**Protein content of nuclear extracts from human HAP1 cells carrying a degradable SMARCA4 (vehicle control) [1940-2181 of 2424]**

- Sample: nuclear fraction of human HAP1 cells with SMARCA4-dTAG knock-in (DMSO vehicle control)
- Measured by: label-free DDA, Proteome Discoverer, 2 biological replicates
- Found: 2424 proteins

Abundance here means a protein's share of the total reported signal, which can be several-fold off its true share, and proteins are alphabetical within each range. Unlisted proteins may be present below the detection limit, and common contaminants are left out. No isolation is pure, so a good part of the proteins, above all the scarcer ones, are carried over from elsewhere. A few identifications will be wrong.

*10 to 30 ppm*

| Gene name | Name | Annotated in |
| --- | --- | --- |
| ABLIM1 | Actin-binding LIM protein 1 | cytoplasm and cytoskeleton |
| ACTR5 | Actin-related protein 5 | nucleus and cytoplasm |
| AFAP1 | Actin filament-associated protein 1 | cytoplasm and cytoskeleton |
| AKAP9 | A-kinase anchor protein 9 | Golgi and cytoplasm |
| ARF3 | ADP-ribosylation factor 3 | Golgi and cytoplasm |
| ARHGAP11A | Rho GTPase-activating protein 11A | nucleus |
| ARHGEF2 | Rho guanine nucleotide exchange factor 2 | cytoplasm and cytoskeleton |
| ATAD2B | ATPase family AAA domain-containing protein 2B | nucleus |
| BAIAP2 | BAR/IMD domain-containing adapter protein 2 | cytoplasm and membrane |
| BAIAP2L1 | BAR/IMD domain-containing adapter protein 2-like 1 | cytoplasm and cytoskeleton |
| BCKDHA | 2-oxoisovalerate dehydrogenase subunit alpha, mitochondrial | mitochondrion |
| BCL7C | B-cell CLL/lymphoma 7 protein family member C |  |
| BRCC3 | Lys-63-specific deubiquitinase BRCC36 | nucleus and cytoplasm |
| CAT | Catalase | peroxisome |
| CCDC51 | Mitochondrial potassium channel | mitochondrion |
| CCNC | Cyclin-C | nucleus |
| CCNL2 | Cyclin-L2 | nucleus and nucleoplasm |
| CENPQ | Centromere protein Q | nucleus and chromosome |
| COA6 | Cytochrome c oxidase assembly factor 6 homolog | mitochondrion |
| COX15 | Heme A synthase COX15 | mitochondrion |
| DDX56 | Probable ATP-dependent RNA helicase DDX56 | nucleus and nucleolus |
| DNAJC11 | DnaJ homolog subfamily C member 11 | mitochondrion |
| DNAJC7 | DnaJ homolog subfamily C member 7 | cytoplasm and nucleus |
| EEF1E1 | Eukaryotic translation elongation factor 1 epsilon-1 | cytoplasm and cytosol |
| EP300 | Histone acetyltransferase p300 | cytoplasm and nucleus |
| ERLIN1 | Erlin-1 | endoplasmic reticulum |
| FBXO11 | F-box only protein 11 | nucleus and chromosome |
| FOXK2 | Forkhead box protein K2 | nucleus and cytoplasm |
| FSAF1 | 40S small subunit processome assembly factor 1 | chromosome and nucleus |
| GDI2 | Rab GDP dissociation inhibitor beta | cytoplasm and membrane |
| GNA13 | Guanine nucleotide-binding protein subunit alpha-13 | cell membrane and melanosome |
| GOLGB1 | Golgin subfamily B member 1 | Golgi |
| GOSR1 | Golgi SNAP receptor complex member 1 | Golgi |
| GRN | Progranulin | secreted and lysosome |
| HIRA | Protein HIRA | nucleus and pml body |
| INTS6L | Integrator complex subunit 6-like |  |
| LARP4 | La-related protein 4 | cytoplasm and stress granule |
| LARP4B | La-related protein 4B | cytoplasm and cytosol |
| LENG1 | Leukocyte receptor cluster member 1 |  |
| MACROH2A1 | Core histone macro-H2A.1 | nucleus and chromosome |
| MAP1A | Microtubule-associated protein 1A | cytoplasm and cytoskeleton |
| MAP1S | Microtubule-associated protein 1S | nucleus and cytoplasm |
| MBTD1 | MBT domain-containing protein 1 | nucleus and chromosome |
| MED22 | Mediator of RNA polymerase II transcription subunit 22 | nucleus |
| MORC4 | MORC family CW-type zinc finger protein 4 | nucleus |
| MRPL17 | Large ribosomal subunit protein bL17m | mitochondrion |
| MRPL48 | Large ribosomal subunit protein mL48 | mitochondrion |
| MRPS11 | Small ribosomal subunit protein uS11m | mitochondrion |
| MRPS26 | Small ribosomal subunit protein mS26 | mitochondrion |
| MYBL2 | Myb-related protein B | nucleus |
| MYCBP | c-Myc-binding protein | cytoplasm and nucleus |
| MYLK | Myosin light chain kinase, smooth muscle | cytoplasm and cell projection |
| NABP2 | SOSS complex subunit B1 | nucleus |
| NDUFS5 | NADH dehydrogenase [ubiquinone] iron-sulfur protein 5 | mitochondrion |
| NDUFS8 | NADH dehydrogenase [ubiquinone] iron-sulfur protein 8, mitochondrial | mitochondrion |
| NET1 | Neuroepithelial cell-transforming gene 1 protein | cytoplasm and nucleus |
| NF2 | Merlin | cell projection and filopodium membrane |
| NFIB | Nuclear factor 1 B-type | nucleus |
| NME1 | Nucleoside diphosphate kinase A | cytoplasm and nucleus |
| NOVA1 | RNA-binding protein Nova-1 | nucleus |
| NSMCE2 | E3 SUMO-protein ligase NSE2 | nucleus and chromosome |
| NSUN4 | 5-cytosine rRNA methyltransferase NSUN4 | mitochondrion |
| NUCKS1 | Nuclear ubiquitous casein and cyclin-dependent kinase substrate 1 | nucleus and chromosome |
| NUP188 | Nucleoporin NUP188 | nucleus and nuclear pore complex |
| NUP88 | Nuclear pore complex protein Nup88 | nucleus and nuclear pore complex |
| PACSIN3 | Protein kinase C and casein kinase substrate in neurons protein 3 | cytoplasm and cell membrane |
| PDCD7 | Programmed cell death protein 7 | nucleus |
| PELO | Protein pelota homolog | cytoplasm |
| PKN3 | Serine/threonine-protein kinase N3 | nucleus and cytoplasm |
| PLEKHG3 | Pleckstrin homology domain-containing family G member 3 | cytoplasm and cytoskeleton |
| POLA2 | DNA polymerase alpha subunit B | nucleus |
| POLD2 | DNA polymerase delta subunit 2 | nucleus |
| POLE | DNA polymerase epsilon catalytic subunit A | nucleus |
| POP7 | Ribonuclease P protein subunit p20 | nucleus and nucleolus |
| POT1 | Protection of telomeres protein 1 | nucleus and chromosome |
| PPIL2 | RING-type E3 ubiquitin-protein ligase PPIL2 | nucleus |
| PPP1R13B | Apoptosis-stimulating of p53 protein 1 | cytoplasm and nucleus |
| PRDX2 | Peroxiredoxin-2 | cytoplasm |
| PRIM1 | DNA primase small subunit |  |
| PRORP | Mitochondrial ribonuclease P catalytic subunit | mitochondrion |
| PUM2 | Pumilio homolog 2 | cytoplasm and cytoplasmic granule |
| PURA | Transcriptional activator protein Pur-alpha | nucleus |
| RAB13 | Ras-related protein Rab-13 | cell membrane and cytoplasmic vesicle membrane |
| RADX | RPA-related protein RADX | chromosome |
| RBFOX2 | RNA binding protein fox-1 homolog 2 | nucleus and cytoplasm |
| RP2 | Protein XRP2 | cell membrane and cell projection |
| RPUSD3 | Mitochondrial mRNA pseudouridine synthase RPUSD3 | mitochondrion |
| RRP36 | Ribosomal RNA processing protein 36 homolog | nucleus and nucleolus |
| RSRC2 | Arginine/serine-rich coiled-coil protein 2 |  |
| SAMM50 | Sorting and assembly machinery component 50 homolog | mitochondrion and cytoplasm |
| SCO2 | Protein SCO2 homolog, mitochondrial | mitochondrion |
| SDHC | Succinate dehydrogenase cytochrome b560 subunit, mitochondrial | mitochondrion |
| SENP2 | Sentrin-specific protease 2 | nucleus and nuclear pore complex |
| SHOC2 | Leucine-rich repeat protein SHOC-2 | cytoplasm and nucleus |
| SKI | Ski oncogene | nucleus |
| SLC25A12 | Electrogenic aspartate/glutamate antiporter SLC25A12, mitochondrial | mitochondrion |
| SLC25A15 | Mitochondrial ornithine transporter 1 | mitochondrion |
| SLC29A1 | Equilibrative nucleoside transporter 1 | basolateral cell membrane and apical cell membrane |
| SOAT1 | Sterol O-acyltransferase 1 | endoplasmic reticulum |
| SRSF8 | Serine/arginine-rich splicing factor 8 | nucleus |
| SSBP4 | Single-stranded DNA-binding protein 4 | nucleus |
| ST13P4 | Putative protein FAM10A4 | cytoplasm |
| SUPT7L | STAGA complex 65 subunit gamma | nucleus |
| TBC1D24 | TBC1 domain family member 24 | cell membrane and cytoplasm |
| TENT4B | Terminal nucleotidyltransferase 4B | nucleus and nucleolus |
| TFB1M | Dimethyladenosine transferase 1, mitochondrial | mitochondrion |
| TIMM17B | Mitochondrial import inner membrane translocase subunit Tim17-B | mitochondrion |
| TMED4 | Transmembrane emp24 domain-containing protein 4 | endoplasmic reticulum |
| TMEM97 | Sigma intracellular receptor 2 | rough endoplasmic reticulum membrane and nucleus |
| TPT1 | Translationally-controlled tumor protein | cytoplasm |
| TRIM27 | Zinc finger protein RFP | nucleus and cytoplasm |
| TUBA8 | Tubulin alpha-8 chain | cytoplasm and cytoskeleton |
| UFD1 | Ubiquitin recognition factor in ER-associated degradation protein 1 | nucleus and cytoplasm |
| WRAP53 | Telomerase Cajal body protein 1 | nucleus and cajal body |
| YTHDC2 | 3'-5' RNA helicase YTHDC2 | cytoplasm and perinuclear region |
| ZBTB10 | Zinc finger and BTB domain-containing protein 10 | nucleus |
| ZCCHC7 | Zinc finger CCHC domain-containing protein 7 | nucleus and nucleolus |
| ZMYM4 | Zinc finger MYM-type protein 4 |  |
| ZNF121 | Zinc finger protein 121 | nucleus |
| ZNF143 | Zinc finger protein 143 | nucleus |
| ZNF516 | Zinc finger protein 516 | nucleus |

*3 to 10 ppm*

| Symbol | Description | Annotated in |
| --- | --- | --- |
| ABCB1 | ATP-dependent translocase ABCB1 | cell membrane and apical cell membrane |
| ABI1 | Abl interactor 1 | cytoplasm and nucleus |
| ADRM1 | Proteasomal ubiquitin receptor ADRM1 | cytoplasm and nucleus |
| AFF1 | AF4/FMR2 family member 1 | nucleus |
| AKAP8L | A-kinase anchor protein 8-like | nucleus and pml body |
| ALX4 | Homeobox protein aristaless-like 4 | nucleus |
| ATAD1 | Outer mitochondrial transmembrane helix translocase | mitochondrion and peroxisome |
| ATP6V0D1 | V-type proton ATPase subunit d 1 | membrane and lysosome |
| ATP6V1B2 | V-type proton ATPase subunit B, brain isoform | apical cell membrane and melanosome |
| BOP1 | Ribosome biogenesis protein BOP1 | nucleus and nucleolus |
| BST2 | Bone marrow stromal antigen 2 | Golgi and cell membrane |
| CCNL1 | Cyclin-L1 | nucleus and nucleoplasm |
| CDK5RAP3 | CDK5 regulatory subunit-associated protein 3 | endoplasmic reticulum and cytoplasm |
| CENPH | Centromere protein H | nucleus and chromosome |
| CEP55 | Centrosomal protein of 55 kDa | cytoplasm and cytoskeleton |
| CFAP97 | Cilia- and flagella-associated protein 97 |  |
| CLK4 | Dual specificity protein kinase CLK4 | nucleus |
| CLN6 | Ceroid-lipofuscinosis neuronal protein 6 | endoplasmic reticulum |
| CNN2 | Calponin-2 |  |
| COPB1 | Coatomer subunit beta | cytoplasm and Golgi |
| COPG1 | Coatomer subunit gamma-1 | cytoplasm and Golgi |
| CUL5 | Cullin-5 | nucleus |
| DNAJC21 | DnaJ homolog subfamily C member 21 | cytoplasm and nucleus |
| DNTTIP1 | Deoxynucleotidyltransferase terminal-interacting protein 1 | nucleus |
| DSG2 | Desmoglein-2 | cell membrane and cell junction |
| DSTN | Destrin |  |
| EHMT2 | Histone-lysine N-methyltransferase EHMT2 | nucleus and chromosome |
| EMC4 | ER membrane protein complex subunit 4 | endoplasmic reticulum |
| EMC7 | Endoplasmic reticulum membrane protein complex subunit 7 | endoplasmic reticulum |
| EMC8 | ER membrane protein complex subunit 8 | endoplasmic reticulum |
| ERLIN2 | Erlin-2 | endoplasmic reticulum |
| FAM76B | Protein FAM76B | nucleus |
| FKBP15 | FK506-binding protein 15 | cytoplasm and cell projection |
| FKBP4 | Peptidyl-prolyl cis-trans isomerase FKBP4 | cytoplasm and cytosol |
| G2E3 | G2/M phase-specific E3 ubiquitin-protein ligase | nucleus and nucleolus |
| GATAD2A | Transcriptional repressor p66-alpha | nucleus and chromosome |
| GNAO1 | Guanine nucleotide-binding protein G(o) subunit alpha | cell membrane and membrane |
| GZF1 | GDNF-inducible zinc finger protein 1 | cytoplasm and nucleus |
| HBS1L | HBS1-like protein | cytoplasm |
| HDLBP | Vigilin | cytoplasm and nucleus |
| HLA-B | HLA class I histocompatibility antigen, B alpha chain | cell membrane and endoplasmic reticulum |
| HMGN3 | High mobility group nucleosome-binding domain-containing protein 3 | nucleus |
| HOMER2 | Homer protein homolog 2 | cytoplasm and cell membrane |
| HSD17B11 | Estradiol 17-beta-dehydrogenase 11 | endoplasmic reticulum and lipid droplet |
| IGF2R | Cation-independent mannose-6-phosphate receptor | Golgi and endosome membrane |
| IMP3 | U3 small nucleolar ribonucleoprotein protein IMP3 | nucleus and nucleolus |
| IMPDH2 | Inosine-5'-monophosphate dehydrogenase 2 | cytoplasm and nucleus |
| INCENP | Inner centromere protein | nucleus and chromosome |
| ISL1 | Insulin gene enhancer protein ISL-1 | nucleus |
| KANSL3 | KAT8 regulatory NSL complex subunit 3 | nucleus and mitochondrion |
| KIF1A | Kinesin-like protein KIF1A | cytoplasm and cytoskeleton |
| LLGL2 | LLGL scribble cell polarity complex component 2 | cytoplasm |
| LRRC1 | Leucine-rich repeat-containing protein 1 | cytoplasm and membrane |
| LSM14B | Protein LSM14 homolog B | cytoplasm and cytoplasmic ribonucleoprotein granule |
| MCRS1 | Microspherule protein 1 | nucleus and nucleolus |
| MED29 | Mediator of RNA polymerase II transcription subunit 29 | nucleus |
| MPHOSPH8 | M-phase phosphoprotein 8 | nucleus and chromosome |
| MRPL18 | Large ribosomal subunit protein uL18m | mitochondrion |
| MRPL22 | Large ribosomal subunit protein uL22m | mitochondrion |
| MRPL39 | Large ribosomal subunit protein mL39 | mitochondrion |
| MRPS10 | Small ribosomal subunit protein uS10m | mitochondrion |
| MRPS12 | Small ribosomal subunit protein uS12m | mitochondrion |
| MRPS33 | Small ribosomal subunit protein mS33 | mitochondrion |
| MSI1 | RNA-binding protein Musashi homolog 1 | cytoplasm and nucleus |
| MTFP1 | Mitochondrial fission process protein 1 | mitochondrion |
| MTX1 | Metaxin-1 | membrane and mitochondrion |
| MYL3 | Myosin light chain 3 |  |
| NCKAP1 | Nck-associated protein 1 | cell membrane and cell projection |
| NDC80 | Kinetochore protein NDC80 homolog | nucleus and chromosome |
| NDUFAF2 | NADH dehydrogenase [ubiquinone] 1 alpha subcomplex assembly factor 2 | mitochondrion |
| NDUFB9 | NADH dehydrogenase [ubiquinone] 1 beta subcomplex subunit 9 | mitochondrion |
| NPLOC4 | Nuclear protein localization protein 4 homolog | cytoplasm and cytosol |
| NR2C2 | Nuclear receptor subfamily 2 group C member 2 | nucleus |
| NR2F1 | COUP transcription factor 1 | nucleus |
| NUP35 | Nucleoporin NUP35 | nucleus and nuclear pore complex |
| PAICS | Bifunctional phosphoribosylaminoimidazole carboxylase/phosphoribosylaminoimidazole succinocarboxamide synthetase |  |
| PDE4DIP | Myomegalin | Golgi and cytoplasm |
| PPP2R5E | Serine/threonine-protein phosphatase 2A 56 kDa regulatory subunit epsilon isoform | cytoplasm |
| PPP4R3A | Serine/threonine-protein phosphatase 4 regulatory subunit 3A | cytoplasm and cytoskeleton |
| PRIM2 | DNA primase large subunit |  |
| PSMC2 | 26S proteasome regulatory subunit 7 | cytoplasm |
| PSMC4 | 26S proteasome regulatory subunit 6B | cytoplasm and nucleus |
| PSMD14 | 26S proteasome non-ATPase regulatory subunit 14 |  |
| RCN2 | Reticulocalbin-2 | endoplasmic reticulum |
| REXO1 | RNA exonuclease 1 homolog | nucleus |
| RIOX1 | Ribosomal oxygenase 1 | nucleus and nucleolus |
| RPL37 | Large ribosomal subunit protein eL37 | cytoplasm |
| RPS27A | Ubiquitin-ribosomal protein eS31 fusion protein | cytoplasm and nucleus |
| RPS27L | Ribosomal protein eS27-like |  |
| SDHD | Succinate dehydrogenase [ubiquinone] cytochrome b small subunit, mitochondrial | mitochondrion |
| SLC25A18 | Mitochondrial glutamate carrier 2 | mitochondrion |
| SLC35B2 | Adenosine 3'-phospho 5'-phosphosulfate transporter 1 | Golgi |
| SNX27 | Sorting nexin-27 | early endosome membrane and cytoplasm |
| SPC24 | Kinetochore protein Spc24 | nucleus and chromosome |
| SPCS2 | Signal peptidase complex subunit 2 | endoplasmic reticulum |
| SRP19 | Signal recognition particle 19 kDa protein | cytoplasm and nucleus |
| SUPT20H | Transcription factor SPT20 homolog | nucleus |
| SVIL | Supervillin | cell membrane and cytoplasm |
| TADA3 | Transcriptional adapter 3 | nucleus |
| TAGLN2 | Transgelin-2 |  |
| TAOK2 | Serine/threonine-protein kinase TAO2 | cytoplasmic vesicle membrane and cytoplasm |
| TFRC | Transferrin receptor protein 1 | cell membrane and melanosome |
| TKT | Transketolase |  |
| TMEM65 | Transmembrane protein 65 | cell membrane and mitochondrion |
| TNKS1BP1 | 182 kDa tankyrase-1-binding protein | nucleus and cytoplasm |
| TSR3 | 18S rRNA aminocarboxypropyltransferase | cytoplasm |
| TUBGCP2 | Gamma-tubulin complex component 2 | cytoplasm and cytoskeleton |
| TWF2 | Twinfilin-2 | cytoplasm and cytoskeleton |
| TXLNA | Alpha-taxilin |  |
| WDR83 | WD repeat domain-containing protein 83 | cytoplasm and lysosome |
| XRCC4 | DNA repair protein XRCC4 | nucleus and chromosome |
| YES1 | Tyrosine-protein kinase Yes | cell membrane and cytoplasm |
| ZC3H6 | Zinc finger CCCH domain-containing protein 6 |  |
| ZCCHC17 | Zinc finger CCHC domain-containing protein 17 | nucleus and nucleolus |
| ZFP14 | Zinc finger protein 14 homolog | nucleus |
| ZFX | Zinc finger X-chromosomal protein | nucleus |
| ZGPAT | Zinc finger CCCH-type with G patch domain-containing protein | nucleus |
| ZMYND11 | Zinc finger MYND domain-containing protein 11 | nucleus and chromosome |
| ZNF24 | Zinc finger protein 24 | nucleus |
| ZNF579 | Zinc finger protein 579 | nucleus |
| ZNF609 | Zinc finger protein 609 | nucleus |